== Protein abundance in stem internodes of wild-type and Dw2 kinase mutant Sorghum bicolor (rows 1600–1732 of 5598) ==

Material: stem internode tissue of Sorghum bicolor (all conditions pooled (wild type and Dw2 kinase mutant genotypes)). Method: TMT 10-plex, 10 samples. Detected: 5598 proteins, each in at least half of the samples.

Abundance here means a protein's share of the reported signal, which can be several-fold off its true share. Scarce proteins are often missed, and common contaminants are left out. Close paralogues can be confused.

Arabidopsis B-S glucosidase 44 Rice Os7bglu26 - beta-mannosidase/glucosidase/exoglucanase, expressed (Sobic.002G400600.1): 150 ppm; Arabidopsis Transmembrane CLPTM1 family protein Rice cleft lip and palate transmembrane protein 1, putative, expressed (Sobic.006G089400.1): 150 ppm; Arabidopsis Leucine-rich repeat protein kinase family protein Rice inactive receptor kinase At1g27190 precursor, putative, expressed (Sobic.006G127400.1): 150 ppm; Sobic.001G193000.2: 150 ppm; Arabidopsis nucleic acid binding (Sobic.003G293200.1): 150 ppm; Arabidopsis Alba DNA/RNA-binding protein Rice nucleic acid binding protein, putative, expressed (Sobic.001G493400.3): 150 ppm; Arabidopsis SWIB/MDM2 domain superfamily protein Rice SWIB/MDM2 domain containing protein, expressed (Sobic.004G028400.1): 150 ppm; Arabidopsis SAD1/UNC-84 domain protein 1 Rice Sad1 / UNC-like C-terminal domain containing protein, putative, expressed (Sobic.003G125332.1): 150 ppm; Arabidopsis SEC14 cytosolic factor family protein / phosphoglyceride transfer family protein Rice patellin protein, putative, expressed (Sobic.009G147800.5): 150 ppm; Arabidopsis Protein of unknown function (DUF1000) Rice thioredoxin, putative, expressed (Sobic.003G189700.3): 150 ppm; Arabidopsis apyrase 2 Rice nucleoside-triphosphatase, putative, expressed (Sobic.002G420600.1): 150 ppm; Arabidopsis Small nuclear ribonucleoprotein family protein Rice LSM domain containing protein, expressed (Sobic.006G231700.1): 150 ppm; Arabidopsis Ribosomal protein S5/Elongation factor G/III/V family protein Rice elongation factor, putative, expressed (Sobic.003G291500.1): 150 ppm; Arabidopsis PLAT/LH2 domain-containing lipoxygenase family protein Rice lipoxygenase, putative, expressed (Sobic.008G191000.1): 150 ppm; Arabidopsis Tubulin/FtsZ family protein Rice tubulin/FtsZ domain containing protein, putative, expressed (Sobic.009G154900.1): 150 ppm; Arabidopsis lipoxygenase 2 Rice lipoxygenase, putative, expressed (Sobic.004G078600.1): 150 ppm; Arabidopsis glyceraldehyde 3-phosphate dehydrogenase A subunit 2 Rice glyceraldehyde-3-phosphate dehydrogenase, putative, expressed (Sobic.006G105900.5): 150 ppm; Arabidopsis cell division control 2 Rice cyclin-dependent kinase A-2, putative, expressed (Sobic.004G021000.1): 150 ppm; Arabidopsis ARM repeat superfamily protein Rice proteasome-related, putative, expressed (Sobic.009G227700.1): 150 ppm; Arabidopsis Rice expressed protein (Sobic.001G097500.1): 150 ppm; Arabidopsis ARM repeat superfamily protein Rice armadillo/beta-catenin repeat family protein, putative, expressed (Sobic.004G306800.2): 150 ppm; Sobic.002G171600.1: 150 ppm; Arabidopsis Disease resistance-responsive (dirigent-like protein) family protein Rice dirigent, putative, expressed (Sobic.005G061700.1): 150 ppm.
Arabidopsis calmodulin-binding protein-related Rice IQ calmodulin-binding motif family protein, putative, expressed (Sobic.009G194700.2): 150 ppm; Arabidopsis FASCICLIN-like arabinogalactan 1 Rice fasciclin domain containing protein, expressed (Sobic.007G222600.1): 150 ppm; Arabidopsis VIRB2-interacting protein 1 Rice reticulon domain containing protein, putative, expressed (Sobic.003G288600.1): 150 ppm; Arabidopsis Subtilase family protein Rice OsSub57 - Putative Subtilisin homologue, expressed (Sobic.002G216000.1): 150 ppm; Arabidopsis E3 ubiquitin ligase SCF complex subunit SKP1/ASK1 family protein Rice SKP1-like protein 1B, putative, expressed (Sobic.005G111100.1): 150 ppm; Arabidopsis Vacuolar sorting protein 9 (VPS9) domain Rice vacuolar sorting protein, putative, expressed (Sobic.001G428800.1): 150 ppm; Arabidopsis Leucine-rich repeat protein kinase family protein Rice receptor kinase, putative, expressed (Sobic.006G241800.1): 150 ppm; Arabidopsis triosephosphate isomerase Rice triosephosphate isomerase, cytosolic, putative, expressed (Sobic.003G352300.2): 150 ppm; Arabidopsis RNA-binding protein 47C\ Rice RNA recognition motif containing protein, putative, expressed (Sobic.006G098500.1): 150 ppm; Arabidopsis ubiquiting-conjugating enzyme 2 Rice ubiquitin-conjugating enzyme, putative, expressed (Sobic.002G045300.1): 150 ppm; Arabidopsis SNF7 family protein Rice SNF7 domain containing protein, putative, expressed (Sobic.001G047400.3): 150 ppm; Sobic.001G541400.1: 150 ppm; Arabidopsis dehydroascorbate reductase 1 Rice glutathione S-transferase, N-terminal domain containing protein, expressed (Sobic.010G095200.5): 150 ppm; Arabidopsis Protein of unknown function, DUF538 Rice DUF538 domain containing protein, putative, expressed (Sobic.010G159100.1): 150 ppm; Arabidopsis farnesyl diphosphate synthase 1 Rice polyprenyl synthetase, putative, expressed (Sobic.003G270500.1): 150 ppm; Arabidopsis Aconitase/3-isopropylmalate dehydratase protein Rice 3-isopropylmalate dehydratase small subunit 2, putative, expressed (Sobic.004G296800.1): 150 ppm; Arabidopsis ubiquitin-associated (UBA)/TS-N domain-containing protein Rice ZOS2-07 - C2H2 zinc finger protein, expressed (Sobic.004G153200.1): 150 ppm; Arabidopsis Haloacid dehalogenase-like hydrolase (HAD) superfamily protein Rice haloacid dehalogenase-like hydrolase family protein, putative, expressed (Sobic.007G184200.3): 150 ppm; Arabidopsis NADH-ubiquinone oxidoreductase-related Rice NADH dehydrogenase 1 alpha subcomplex subunit 5, putative, expressed (Sobic.001G392800.1): 150 ppm; Arabidopsis Cyclophilin-like peptidyl-prolyl cis-trans isomerase family protein Rice cyclophilin, putative, expressed (Sobic.002G052700.1): 150 ppm; Arabidopsis DCD (Development and Cell Death) domain protein Rice N-rich protein, putative, expressed (Sobic.010G092300.1): 150 ppm; Arabidopsis P-loop containing nucleoside triphosphate hydrolases superfamily protein Rice AAA-type ATPase family protein, putative, expressed (Sobic.003G011000.1): 150 ppm; Arabidopsis COP9-signalosome 5B Rice COP9 signalosome complex subunit 5b, putative, expressed (Sobic.006G245700.1): 150 ppm.
Arabidopsis Quinone reductase family protein Rice flavoprotein wrbA, putative, expressed (Sobic.001G240500.2): 150 ppm; Arabidopsis SecY protein transport family protein Rice protein transport protein Sec61 subunit alpha, putative, expressed (Sobic.001G458200.1): 150 ppm; Arabidopsis replicon protein A2 Rice RPA2B - Putative single-stranded DNA binding complex subunit 2, expressed (Sobic.004G224100.1): 150 ppm; Arabidopsis C-terminal cysteine residue is changed to a serine 1 Rice thioredoxin, putative, expressed (Sobic.006G226100.2): 150 ppm; Arabidopsis plant uncoupling mitochondrial protein 1 Rice mitochondrial carrier protein, putative, expressed (Sobic.005G231900.2): 150 ppm; Sobic.010G236500.1: 150 ppm; Arabidopsis GroES-like zinc-binding alcohol dehydrogenase family protein Rice dehydrogenase, putative, expressed (Sobic.003G298200.1): 150 ppm; Arabidopsis Preprotein translocase Sec, Sec61-beta subunit protein Rice protein transport protein Sec61 subunit beta, putative, expressed (Sobic.009G016201.1): 150 ppm; Arabidopsis transferases (Sobic.001G168900.1): 150 ppm; Arabidopsis citrate synthase 2 Rice citrate synthase, putative, expressed (Sobic.004G101900.1): 150 ppm; Arabidopsis Protein phosphatase 2A regulatory B subunit family protein Rice transposon protein, putative, unclassified, expressed (Sobic.001G136600.1): 150 ppm; Arabidopsis PHE ammonia lyase 1 Rice phenylalanine ammonia-lyase, putative, expressed (Sobic.004G220400.1): 150 ppm; Arabidopsis Duplicated homeodomain-like superfamily protein Rice expressed protein (Sobic.001G194600.1): 150 ppm; Arabidopsis Pentatricopeptide repeat (PPR) superfamily protein Rice PPR repeat domain containing protein, putative, expressed (Sobic.009G041800.2): 140 ppm; Arabidopsis Ribosomal protein L18e/L15 superfamily protein Rice 60S ribosomal protein, putative, expressed (Sobic.004G055100.2): 140 ppm; Arabidopsis epsin N-terminal homology (ENTH) domain-containing protein / clathrin assembly protein-related Rice clathrin assembly protein, putative, expressed (Sobic.001G420700.1): 140 ppm; Arabidopsis Amidase family protein Rice amidase, putative, expressed (Sobic.001G265500.1): 140 ppm; Arabidopsis P-loop containing nucleoside triphosphate hydrolases superfamily protein Rice adenylate kinase, putative, expressed (Sobic.007G223100.1): 140 ppm; Arabidopsis dual specificity protein phosphatase (DsPTP1) family protein Rice dual specificity protein phosphatase, putative, expressed (Sobic.001G538800.2): 140 ppm; Arabidopsis U-box domain-containing protein Rice U-box domain-containing protein, putative, expressed (Sobic.001G333100.1): 140 ppm; Arabidopsis PLAT/LH2 domain-containing lipoxygenase family protein Rice lipoxygenase, putative, expressed (Sobic.001G125800.1): 140 ppm; Arabidopsis mitochondrial lipoamide dehydrogenase 1 Rice dihydrolipoyl dehydrogenase 1, mitochondrial precursor, putative, expressed (Sobic.009G054600.1): 140 ppm; Arabidopsis Rice expressed protein (Sobic.010G125200.1): 140 ppm.
Arabidopsis HXXXD-type acyl-transferase family protein Rice transferase family protein, putative, expressed (Sobic.002G139200.1): 140 ppm; Arabidopsis Cellulose synthase family protein Rice CESA8 - cellulose synthase, expressed (Sobic.002G075500.1): 140 ppm; Arabidopsis Small nuclear ribonucleoprotein family protein Rice LSM domain containing protein, expressed (Sobic.004G002350.1): 140 ppm; Arabidopsis Aluminium induced protein with YGL and LRDR motifs Rice stem-specific protein TSJT1, putative, expressed (Sobic.001G093900.1): 140 ppm; Arabidopsis myosin 1 Rice myosin-2 heavy chain, non muscle, putative, expressed (Sobic.001G212300.1): 140 ppm; Arabidopsis NADH:ubiquinone oxidoreductase, 17.2kDa subunit Rice NADH dehydrogenase 1 alpha subcomplex subunit 12, putative, expressed (Sobic.001G282500.2): 140 ppm; Arabidopsis Rice nsp1-like C-terminal region family protein, expressed (Sobic.003G361400.1): 140 ppm; Arabidopsis Alpha-helical ferredoxin Rice 4Fe-4S binding domain containing protein, expressed (Sobic.001G073600.2): 140 ppm; Arabidopsis Disease resistance-responsive (dirigent-like protein) family protein Rice dirigent, putative, expressed (Sobic.005G061200.1): 140 ppm; Arabidopsis Tubulin/FtsZ family protein Rice tubulin/FtsZ domain containing protein, putative, expressed (Sobic.006G275000.1): 140 ppm; Arabidopsis Ribosomal protein S27a / Ubiquitin family protein Rice 40S ribosomal protein S27a, putative, expressed (Sobic.009G054800.1): 140 ppm; Arabidopsis Alkaline-phosphatase-like family protein Rice ectonucleotide pyrophosphatase/phosphodiesterase family member 1, putative, expressed (Sobic.003G030700.1): 140 ppm; Arabidopsis chorismate mutase 2 Rice chorismate mutase, chloroplast precursor, putative, expressed (Sobic.004G065500.2): 140 ppm; Arabidopsis AMP-dependent synthetase and ligase family protein Rice AMP-binding domain containing protein, expressed (Sobic.006G272600.1): 140 ppm; Arabidopsis mago nashi family protein Rice mago nashi, putative, expressed (Sobic.007G007900.1): 140 ppm; Arabidopsis purine biosynthesis 4 Rice phosphoribosylformylglycinamidine synthase, putative, expressed (Sobic.006G247900.2): 140 ppm; Arabidopsis glutamine synthetase 2 Rice glutamine synthetase, catalytic domain containing protein, expressed (Sobic.006G249400.1): 140 ppm; Arabidopsis Rice expressed protein (Sobic.001G352600.1): 140 ppm; Arabidopsis RNA-binding (RRM/RBD/RNP motifs) family protein Rice RNA recognition motif containing protein, putative, expressed (Sobic.002G083900.1): 140 ppm; Arabidopsis calcium ion binding Rice expressed protein (Sobic.002G387600.1): 140 ppm; Arabidopsis Vps51/Vps67 family (components of vesicular transport) protein Rice expressed protein (Sobic.001G097900.1): 140 ppm; Arabidopsis xyloglucan endotransglucosylase/hydrolase 25 Rice glycosyl hydrolases family 16, putative, expressed (Sobic.010G246700.1): 140 ppm; Arabidopsis DNA GYRASE A Rice DNA topoisomerase 2, putative, expressed (Sobic.001G040600.1): 140 ppm.
Arabidopsis Ergosterol biosynthesis ERG4/ERG24 family Rice delta14-sterol reductase, putative, expressed (Sobic.004G140300.1): 140 ppm; Arabidopsis peroxisomal NAD-malate dehydrogenase 1 Rice lactate/malate dehydrogenase, putative, expressed (Sobic.008G186200.1): 140 ppm; Arabidopsis Transketolase family protein Rice transketolase, putative, expressed (Sobic.007G190100.3): 140 ppm; Arabidopsis Cupredoxin superfamily protein Rice plastocyanin-like domain containing protein, putative, expressed (Sobic.002G345800.1): 140 ppm; Arabidopsis Stabilizer of iron transporter SufD / Polynucleotidyl transferase Rice PINHEAD, putative, expressed (Sobic.006G181000.1): 140 ppm; Arabidopsis decapping 1 Rice mRNA-decapping enzyme, putative, expressed (Sobic.008G040700.1): 140 ppm; Arabidopsis RGPR-related Rice expressed protein (Sobic.004G004300.1): 140 ppm; Arabidopsis BRI1 suppressor 1 (BSU1)-like 3 Rice serine/threonine-protein phosphatase BSL2, putative, expressed (Sobic.001G154900.2): 140 ppm; Arabidopsis Tetratricopeptide repeat (TPR)-like superfamily protein Rice pre-mRNA-processing factor 39, putative, expressed (Sobic.001G461400.1): 140 ppm; Arabidopsis Pyruvate phosphate dikinase, PEP/pyruvate binding domain Rice alpha-glucan water dikinase, chloroplast precursor, putative, expressed (Sobic.010G143500.1): 140 ppm; Sobic.001G305600.2: 140 ppm; Arabidopsis 3-hydroxyacyl-CoA dehydratase 1 Rice enoyl-CoA hydratase/isomerase family protein, putative, expressed (Sobic.009G207100.3): 140 ppm; Arabidopsis long-chain base1 Rice serine palmitoyltransferase 1, putative, expressed (Sobic.001G434900.1): 140 ppm; Arabidopsis LA RNA-binding protein Rice la domain containing protein, putative, expressed (Sobic.003G123200.1): 140 ppm; Arabidopsis plant UBX domain containing protein 4 Rice UBA and UBX domain-containing protein, putative, expressed (Sobic.006G109700.2): 140 ppm; Arabidopsis BRI1 suppressor 1 (BSU1)-like 1 Rice serine/threonine protein phosphatase, putative, expressed (Sobic.009G040700.1): 140 ppm; Arabidopsis oxophytodienoate-reductase 3 Rice 12-oxophytodienoate reductase, putative, expressed (Sobic.007G151100.1): 140 ppm; Arabidopsis glutathione S-transferase TAU 8 Rice glutathione S-transferase, putative, expressed (Sobic.009G137500.1): 140 ppm; Arabidopsis glycine-rich protein Rice expressed protein (Sobic.001G132900.1): 140 ppm; Arabidopsis NUP50 (Nucleoporin 50 kDa) protein Rice ranBP1 domain containing protein, expressed (Sobic.009G046700.1): 140 ppm; Arabidopsis methyl-CPG-binding domain 10 Rice methyl-CpG binding domain containing protein, putative, expressed (Sobic.008G175800.1): 140 ppm; Arabidopsis RNA helicase family protein Rice DEAD/DEAH box helicase domain containing protein, expressed (Sobic.006G083300.2): 140 ppm; Arabidopsis Rice expressed protein (Sobic.001G383900.1): 140 ppm.
Arabidopsis SPIRAL1-like1 Rice nitrilase-associated protein, putative, expressed (Sobic.001G336050.1): 140 ppm; Arabidopsis Rice expressed protein (Sobic.008G099800.2): 140 ppm; Arabidopsis homolog of mamallian P58IPK Rice dnaJ homolog subfamily C member, putative, expressed (Sobic.K043400.1): 140 ppm; Arabidopsis DNAJ heat shock N-terminal domain-containing protein Rice dehydrin family protein, expressed (Sobic.003G270100.1): 140 ppm; Arabidopsis Ubiquitin-like superfamily protein Rice ubiquitin family protein, putative, expressed (Sobic.007G183900.2): 140 ppm; Arabidopsis Transducin family protein / WD-40 repeat family protein Rice WD domain, G-beta repeat domain containing protein, expressed (Sobic.003G274400.1): 140 ppm; Arabidopsis Pyruvate kinase family protein Rice pyruvate kinase, putative, expressed (Sobic.001G057200.1): 140 ppm; Arabidopsis Rice expressed protein (Sobic.004G153000.1): 140 ppm; Arabidopsis Eukaryotic protein of unknown function (DUF842) Rice expressed protein (Sobic.005G080900.1): 140 ppm; Arabidopsis Leucine-rich receptor-like protein kinase family protein Rice receptor protein kinase CLAVATA1 precursor, putative, expressed (Sobic.002G027600.3): 140 ppm; Arabidopsis Calcium-dependent ARF-type GTPase activating protein family Rice stromal membrane-associated protein, putative, expressed (Sobic.004G081100.1): 140 ppm; Arabidopsis ubiquitin family protein Rice Ubiquitin family domain containing protein, expressed (Sobic.001G517500.1): 140 ppm; Arabidopsis serine hydroxymethyltransferase 4 Rice serine hydroxymethyltransferase, mitochondrial precursor, putative, expressed (Sobic.008G144800.1): 140 ppm; Arabidopsis ribosomal protein S1 Rice S1 RNA binding domain containing protein, expressed (Sobic.001G391400.1): 140 ppm; Arabidopsis hydroxycinnamoyl-CoA shikimate/quinate hydroxycinnamoyl transferase Rice transferase family protein, putative, expressed (Sobic.007G142200.1): 140 ppm; Arabidopsis squamosa promoter binding protein-like 4 Rice OsSPL13 - SBP-box gene family member, expressed (Sobic.002G312200.2): 140 ppm; Arabidopsis beta-hexosaminidase 1 Rice beta-hexosaminidase precursor, putative, expressed (Sobic.009G017500.2): 140 ppm; Arabidopsis cellulose synthase-like D3 Rice CSLF6 - cellulose synthase-like family F (Sobic.007G050600.1): 140 ppm.